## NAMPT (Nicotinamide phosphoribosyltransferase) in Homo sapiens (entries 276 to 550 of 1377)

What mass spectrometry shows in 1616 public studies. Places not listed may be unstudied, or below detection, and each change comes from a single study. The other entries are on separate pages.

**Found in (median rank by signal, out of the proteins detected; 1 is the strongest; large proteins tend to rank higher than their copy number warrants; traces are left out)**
- retinal pigment epithelium | rank 610 of 7100 (1 study)
- hESC-derived organoids | rank 610 of 7200 (1 study)
- enteroids | rank 570 of 6300 (1 study)
- A549 cells (Homo sapiens with Simian adenovirus Y25 with Severe acute respiratory syndrome coronavirus 2) | rank 580 of 6400 (1 study)
- uterine fluid | rank 360 of 2400 (1 study)
- thrombus | rank 350 of 2300 (1 study)
- VCaP cells | rank 570 of 6300 (2 studies, 540 to 600)
- Ramos cells | rank 490 of 4500 (5 studies, 370 to 1100)
- limbal epithelial stem cells | rank 460 of 4100 (1 study)
- A549-hACE2 cells (Homo sapiens with Severe acute respiratory syndrome coronavirus 2) | rank 600 of 6700 (1 study)
- HFFF-TERT fibroblasts (Homo sapiens with Human betaherpesvirus 5) | rank 610 of 7000 (2 studies, 520 to 700)
- WM-266-4 cells | rank 360 of 2500 (1 study)
- MD55A3 cells | rank 640 of 7700 (1 study)
- low-grade serous ovarian cancer cells | rank 420 of 3400 (1 study)
- RPMI-8226 cells | rank 510 of 4900 (3 studies, 190 to 610)
- SeAx cells | rank 430 of 3500 (1 study)
- pancreatic stellate cells | rank 480 of 4200 (1 study)
- MCF10A cells | rank 430 of 3400 (11 studies, middle half 260 to 580)
- RC-K8 cells | rank 650 of 7800 (1 study)
- LNCaP cells | rank 520 of 5000 (8 studies, middle half 440 to 670)
- hepatocytes | rank 440 of 3500 (7 studies, 270 to 1000)
- cervix | rank 160 of 460 (1 study)
- right ventricle myocardium | rank 380 of 2600 (1 study)
- pancreatic cancer cells | rank 590 of 6300 (3 studies, 470 to 1500)
- mesenchymal stem cells | rank 590 of 6300 (3 studies, 580 to 1200)
- tonsil | rank 530 of 5000 (1 study)
- EA.hy926 cells | rank 660 of 7900 (2 studies, 520 to 810)
- pancreatic islets | rank 510 of 4700 (3 studies, 390 to 1100)
- A549-hACE2 cells | rank 610 of 6700 (1 study)
- MCF7-TR cells | rank 420 of 3100 (1 study)
- HBEC3-KT cells | rank 510 of 4600 (1 study)
- gastric cancer cell lines | rank 650 of 7500 (1 study)
- HCT116 cells | rank 540 of 5100 (34 studies, middle half 440 to 680)
- activated CD4+ T cells | rank 440 of 3400 (1 study)
- ovarian carcinoma | rank 500 of 4400 (1 study)
- esophagus | rank 400 of 2800 (6 studies, 200 to 560)
- 786-O cells | rank 310 of 1600 (3 studies, 30 to 410)
- intestinal organoid monolayers (Homo sapiens with microbial community) | rank 610 of 6300 (1 study)
- Caki-1 cells | rank 360 of 2200 (3 studies, 120 to 630)
- wound fluid | rank 210 of 750 (1 study)
- T cells | rank 480 of 3900 (6 studies, 49 to 1300)
- HUVEC-CS cells | rank 600 of 5900 (1 study)
- LS1034 cells | rank 690 of 7900 (1 study)
- HFF-1 cells (Homo sapiens with Human betaherpesvirus 5) | rank 550 of 5100 (1 study)
- rectal cancer | rank 490 of 4000 (1 study)
- NUGC cells | rank 370 of 2200 (1 study)
- NT2-D1 cells | rank 540 of 4800 (1 study)
- Huh7 xenograft tumor (Homo sapiens with Mus musculus) | rank 520 of 4400 (1 study)
- stem cell-derived cerebral organoids | rank 590 of 5600 (1 study)
- BT40 cells | rank 540 of 4600 (1 study)
- Caco-2 cells (Homo sapiens with Severe acute respiratory syndrome coronavirus 2) | rank 560 of 5100 (4 studies, 350 to 730)
- U2OS cells | rank 560 of 5000 (19 studies, middle half 440 to 920)
- HT-29 cells | rank 680 of 7100 (6 studies, 310 to 770)
- colon goblet cells | rank 660 of 6800 (1 study)
- tear fluid | rank 420 of 2700 (6 studies, 180 to 630)
- Flp-In 293 cells | rank 700 of 7700 (1 study)
- MDA-MB-415 cells | rank 510 of 4000 (1 study)
- HFF-1 cells (Homo sapiens with Monkeypox virus) | rank 450 of 3000 (1 study)
- HEK293 Flp-In cells | rank 740 of 8400 (1 study)
- upper respiratory tract swabs (Homo sapiens with Severe acute respiratory syndrome coronavirus 2) | rank 280 of 1200 (1 study)
- PL-21 cells | rank 620 of 5700 (1 study)
- RPTEC/TERT1 cells | rank 470 of 3300 (2 studies, 460 to 480)
- PC-3 and PC-3M cells | rank 420 of 2600 (1 study)
- synovial membrane | rank 680 of 7000 (1 study)
- 3D bone model | rank 470 of 3300 (1 study)
- LNCaP AI cells | rank 670 of 6700 (1 study)
- medulloblastoma tumor | rank 750 of 8300 (1 study)
- giant cell tumor of bone cells | rank 690 of 7000 (1 study)
- T-REx-293 cells | rank 690 of 7100 (2 studies, 550 to 840)
- microglia | rank 700 of 7200 (1 study)
- saliva | rank 230 of 790 (9 studies, middle half 180 to 260)
- LN-229 cells | rank 370 of 2000 (2 studies, 200 to 540)
- endometrium | rank 520 of 4000 (1 study)
- bladder cancer cell lines | rank 580 of 4900 (1 study)
- neuroblastoma cells | rank 510 of 3800 (1 study)
- SW480 and SW620 cells | rank 500 of 3700 (1 study)
- SUIT-2.028 cells | rank 350 of 1700 (1 study)
- DKFZ-BT40 cells | rank 630 of 5600 (1 study)
- ileum | rank 500 of 3500 (1 study)
- 293T cells (Homo sapiens with Severe acute respiratory syndrome coronavirus 2) | rank 730 of 7600 (1 study)
- QBI-293 cells | rank 700 of 7000 (1 study)
- WI-38 cells | rank 420 of 2500 (1 study)
- breast tumor | rank 540 of 4100 (7 studies, 330 to 680)
- LM3 cells | rank 610 of 5300 (1 study)
- prostate | rank 420 of 2500 (3 studies, 240 to 960)
- sperm | rank 480 of 3300 (8 studies, middle half 270 to 580)
- aortic valve | rank 520 of 3800 (1 study)
- ACH-3P cells | rank 430 of 2600 (1 study)
- colon mucosa | rank 520 of 3700 (4 studies, 480 to 660)
- circulating osteoprogenitor cells | rank 450 of 2900 (1 study)
- Panc-1 cells | rank 630 of 5600 (8 studies, middle half 600 to 780)
- iPSC-derived microglia | rank 590 of 4800 (4 studies, 210 to 1200)
- LN-18 cells | rank 400 of 2300 (1 study)
- esophageal epithelium | rank 420 of 2500 (1 study)
- ME-1 cells | rank 650 of 5800 (1 study)
- drain fluid | rank 330 of 1500 (1 study)
- NT2 cells | rank 670 of 6100 (2 studies, 630 to 710)
- gingival crevicular fluid | rank 260 of 880 (1 study)
- ARPE-19 cells | rank 700 of 6600 (2 studies, 670 to 720)
- low-density neutrophils | rank 490 of 3200 (1 study)
- OVCAR-3 cells | rank 740 of 7300 (3 studies, 730 to 2900)
- epidermis | rank 370 of 1900 (3 studies, 160 to 550)
- SNU-387 cells | rank 690 of 6300 (2 studies, 510 to 870)
- lung | rank 490 of 3200 (10 studies, middle half 280 to 930)
- A549 cells (Homo sapiens with Human adenovirus C serotype 5) | rank 650 of 5600 (1 study)
- CD8+ CAR-T cells | rank 700 of 6400 (1 study)
- exocrine pancreas | rank 660 of 5800 (2 studies, 600 to 720)
- JSQ-3 cells | rank 500 of 3300 (1 study)
- SKOV3-IP1 cells | rank 690 of 6300 (1 study)
- iPSC-derived midbrain progenitor cells | rank 720 of 6700 (1 study)
- HFFF-TERT fibroblasts (Homo sapiens with Vaccinia virus) | rank 730 of 6900 (2 studies, 540 to 930)
- glioma stem cells | rank 740 of 7000 (3 studies, 690 to 900)
- HLE-B3 cells | rank 600 of 4600 (1 study)
- MEG-01 cells | rank 760 of 7300 (2 studies, 690 to 830)
- U1 cells (Homo sapiens with Human immunodeficiency virus 1) | rank 720 of 6400 (1 study)
- SK-MEL-2 cells | rank 720 of 6600 (1 study)
- Caki-2 cells | rank 410 of 2100 (2 studies)
- 293T cells | rank 650 of 5400 (2 studies, 500 to 810)
- HFFF-TERT fibroblasts | rank 740 of 6900 (2 studies, 510 to 980)
- KM12L4a cells | rank 670 of 5600 (1 study)
- MCF-7 cells | rank 570 of 4100 (36 studies, middle half 320 to 970)
- KG-1 cells | rank 700 of 6000 (1 study)
- trophectoderm-like cells | rank 840 of 8600 (1 study)
- tear fluid and conjunctival cells | rank 300 of 1100 (1 study)
- bone marrow stromal stem cells | rank 550 of 3700 (1 study)
- MOLT-4 cells | rank 680 of 5600 (2 studies, 550 to 800)
- CHLA-266 cells | rank 480 of 2700 (1 study)
- 1BR3-hTERT cells | rank 780 of 7400 (1 study)
- cortical organoids | rank 640 of 4900 (4 studies, 190 to 870)
- skeletal muscle myotubes | rank 530 of 3400 (2 studies, 390 to 680)
- imBMEP-A cells | rank 540 of 3500 (1 study)
- induced regulatory T cells | rank 540 of 3500 (1 study)
- left ventricle | rank 650 of 5000 (5 studies, 490 to 1400)
- mesangial cells | rank 760 of 6800 (1 study)
- AsPC-1 cells | rank 590 of 4000 (3 studies, 390 to 780)
- right atrium | rank 670 of 5200 (2 studies, 640 to 700)
- MKN cells | rank 440 of 2200 (1 study)
- colon organoids | rank 540 of 3300 (3 studies, 250 to 660)
- patient-derived tumoroids | rank 760 of 6600 (1 study)
- prostate tumor xenograft | rank 360 of 1500 (1 study)
- H9 embryonic stem cells | rank 630 of 4600 (1 study)
- coronary artery smooth muscle cells | rank 570 of 3600 (2 studies, 470 to 670)
- skin | rank 530 of 3200 (12 studies, middle half 380 to 700)
- U251 cells | rank 700 of 5400 (3 studies, 260 to 760)
- LX-2 cells | rank 810 of 7300 (2 studies, 470 to 1200)
- HFF cells infected with parasites (Toxoplasma gondii with Homo sapiens) | rank 600 of 4000 (1 study)
- JHOC-5 cells | rank 790 of 6900 (2 studies, 270 to 1300)
- prostate cancer cells | rank 880 of 8400 (2 studies, 650 to 1100)
- AML blasts | rank 730 of 5800 (2 studies, 640 to 820)
- NCI-H292 cells | rank 440 of 2000 (1 study)
- Tig120 fibroblasts | rank 570 of 3500 (1 study)
- PeTa cells | rank 590 of 3700 (1 study)
- hTERT RPE-1 cells | rank 820 of 7100 (3 studies, 520 to 1100)
- heart left ventricle | rank 540 of 3100 (5 studies, 280 to 900)
- pancreatic tumor stroma | rank 420 of 1900 (1 study)
- SH-SY5Y cells | rank 830 of 7300 (14 studies, middle half 650 to 1100)
- HEK293 cells | rank 720 of 5400 (53 studies, middle half 590 to 900)
- left atrium | rank 710 of 5300 (1 study)
- pancreatic β-like cell spheroids | rank 470 of 2400 (1 study)
- type 2 skeletal muscle fibers | rank 430 of 1900 (1 study)
- endometrial organoids | rank 320 of 1100 (1 study)
- HepAD38 cells | rank 650 of 4400 (1 study)
- HFF-1 cells | rank 680 of 4700 (4 studies, 430 to 1200)
- cultured adipocytes | rank 760 of 6000 (1 study)
- UPMM2 cells | rank 540 of 3000 (1 study)
- NB1 cells | rank 910 of 8300 (2 studies, 890 to 930)
- intermediate monocytes | rank 640 of 4100 (1 study)
- HEL92.1.7 cells | rank 760 of 5800 (1 study)
- Capan-2 cells | rank 490 of 2400 (3 studies, 480 to 610)
- transplanted colon organoids | rank 690 of 4700 (1 study)
- telencephalic organoids | rank 770 of 5900 (1 study)
- iPSC-derived neuronal cells | rank 880 of 7600 (1 study)
- HPNE cells | rank 710 of 4900 (1 study)
- SNU-C5 cells (Homo sapiens with Escherichia coli) | rank 970 of 9100 (1 study)
- placental villi (Homo sapiens with Zika virus) | rank 570 of 3200 (1 study)
- meningioma | rank 410 of 1600 (2 studies, 350 to 460)
- jejunal enterocytes | rank 800 of 6200 (1 study)
- RS4;11 cells | rank 780 of 5800 (1 study)
- U937 cells | rank 750 of 5400 (6 studies, 380 to 1100)
- mobilized peripheral blood CD34+ cells | rank 930 of 8300 (1 study)
- SK-HEP-1 cells | rank 620 of 3600 (1 study)
- trophoblast stem cells | rank 740 of 5200 (2 studies, 440 to 1000)
- nasal mucosa | rank 650 of 4000 (1 study)
- UM-UC-3 cells | rank 660 of 4100 (2 studies, 650 to 670)
- OE19 cells | rank 580 of 3200 (1 study)
- induced pluripotent stem cells | rank 860 of 7000 (20 studies, middle half 660 to 1100)
- BLM cells | rank 900 of 7700 (1 study)
- skin fibroblasts | rank 640 of 3900 (10 studies, middle half 530 to 940)
- Ishikawa cells | rank 750 of 5400 (2 studies, 680 to 830)
- HFE cells | rank 420 of 1700 (1 study)
- saliva (microbial community with Homo sapiens) | rank 350 of 1100 (1 study)
- UT-7 cells | rank 790 of 5900 (1 study)
- SUIT-2 cells | rank 500 of 2300 (2 studies, 420 to 570)
- embryonic stem cells | rank 870 of 7100 (6 studies, 420 to 1400)
- bile | rank 470 of 2000 (2 studies, 220 to 720)
- THP-1 cells (Homo sapiens with Mycobacterium marinum) | rank 580 of 3100 (1 study)
- UPMM3 cells | rank 590 of 3200 (1 study)
- SW620 cells | rank 740 of 5000 (6 studies, 630 to 1300)
- tumor-associated macrophages | rank 710 of 4700 (2 studies, 81 to 1300)
- HFE145 cells | rank 510 of 2400 (1 study)
- BeWo b30 cells | rank 670 of 4000 (1 study)
- WaGa cells (Homo sapiens with Merkel cell polyomavirus) | rank 680 of 4200 (1 study)
- Expi293F cells | rank 620 of 3400 (1 study)
- CD34+ hematopoietic stem/progenitor cells | rank 890 of 7000 (1 study)
- pelvis | rank 780 of 5400 (1 study)
- SKM-1 cells | rank 820 of 6000 (1 study)
- 92-1 cells | rank 580 of 2900 (1 study)
- blood | rank 500 of 2200 (2 studies, 400 to 600)
- adipocytes | rank 650 of 3700 (2 studies, 140 to 1200)
- EGI-1 cells | rank 820 of 5800 (1 study)
- cartilage | rank 270 of 620 (1 study)
- amnion | rank 500 of 2100 (1 study)
- LS174T cells | rank 740 of 4700 (2 studies, 720 to 770)
- acute myeloid leukemia cells | rank 710 of 4300 (1 study)
- meibomian gland carcinoma cells | rank 670 of 3800 (1 study)
- Flp-In T-REx 293 cells | rank 1000 of 8300 (1 study)
- medulloblastoma | rank 960 of 7700 (2 studies, 720 to 1200)
- keratinocytes | rank 700 of 4100 (6 studies, 200 to 1300)
- SNU-C5 cells | rank 980 of 8000 (1 study)
- breast milk | rank 240 of 460 (1 study)
- THP-1 macrophages | rank 760 of 4800 (9 studies, middle half 460 to 840)
- 22Rv1 cells | rank 790 of 5100 (9 studies, middle half 600 to 840)
- SK-N-BE(2) cells | rank 900 of 6600 (2 studies, 740 to 1100)
- HEK293T cells | rank 790 of 5100 (48 studies, middle half 590 to 960)
- premotor cortex | rank 680 of 3700 (1 study)
- Mono-Mac-6 cells | rank 860 of 6000 (1 study)
- iPSC-derived cardiomyocyte differentiation culture | rank 740 of 4400 (1 study)
- glioblastoma primary cells | rank 630 of 3200 (1 study)
- MKL-1 cells (Homo sapiens with Merkel cell polyomavirus) | rank 700 of 3900 (1 study)
- Jurkat cells | rank 840 of 5600 (19 studies, middle half 620 to 990)
- MelJuSo cells | rank 800 of 5000 (2 studies, 640 to 960)
- H4 neuroglioma cells | rank 670 of 3500 (1 study)
- HPDE cells | rank 570 of 2500 (1 study)
- T24 cells | rank 750 of 4400 (4 studies, 210 to 850)
- AC16 cells | rank 920 of 6500 (2 studies, 870 to 960)
- pancreatic duct-like organoids | rank 820 of 5200 (2 studies, 550 to 1100)
- Caco-2 cells | rank 770 of 4500 (7 studies, 490 to 1500)
- adrenal gland | rank 910 of 6300 (3 studies, 830 to 930)
- neural stem cells | rank 1000 of 8400 (2 studies, 840 to 1300)
- TEX cells | rank 940 of 6800 (1 study)
- HFFF2 cells | rank 940 of 6700 (1 study)
- lens | rank 360 of 980 (1 study)
- ileal surface epithelium | rank 370 of 1100 (1 study)
- SW48 cells | rank 670 of 3400 (1 study)
- surgical drain fluid | rank 480 of 1700 (1 study)
- OSU-CLL cells | rank 340 of 840 (1 study)
- gastric tumor tissue | rank 450 of 1500 (1 study)
- distal colon | rank 460 of 1600 (1 study)
- jejunal enteroids | rank 960 of 6700 (1 study)
- iPSC-derived endothelial cells | rank 960 of 6700 (1 study)
- iPSC-derived retinal pigment epithelium | rank 1000 of 7600 (1 study)
- QH cells | rank 700 of 3500 (1 study)
- endometrial stromal cells | rank 420 of 1300 (1 study)
- jejunal mucosa | rank 940 of 6400 (1 study)
- foreskin fibroblasts | rank 640 of 3000 (3 studies, 370 to 840)
- RD cells | rank 1000 of 7700 (2 studies, 580 to 1500)
- stem cell-derived islets | rank 810 of 4700 (1 study)
- UPMD2 cells | rank 660 of 3200 (1 study)
- RD cells (Homo sapiens with Enterovirus A71) | rank 600 of 2600 (1 study)
- CHP-212 cells | rank 520 of 1900 (1 study)
- cerebral organoids | rank 900 of 5700 (8 studies, middle half 690 to 1100)
- gingiva | rank 450 of 1400 (1 study)
- HEK293T cells (Homo sapiens with Severe acute respiratory syndrome coronavirus 2) | rank 860 of 5200 (1 study)
- colon cancer cells | rank 940 of 6100 (1 study)
- iPSC-derived astrocytes | rank 990 of 6800 (4 studies, 620 to 2000)
- infrarenal aorta | rank 580 of 2300 (1 study)
- mural thrombus | rank 500 of 1700 (1 study)
- ascending colon | rank 570 of 2300 (1 study)
- glioblastoma stem cells | rank 710 of 3400 (1 study)
- embryoid bodies | rank 1000 of 7200 (1 study)
- HL-60 cells | rank 820 of 4600 (6 studies, 360 to 1100)
- Merkel cell carcinoma xenograft tumor (Homo sapiens with Mus musculus) | rank 1300 of 11000 (1 study)
- CD8+ T cells | rank 630 of 2600 (3 studies, 110 to 1000)
- OCI-AML5 cells | rank 940 of 5900 (1 study)
- Huh7 cells | rank 1000 of 7200 (11 studies, middle half 650 to 1200)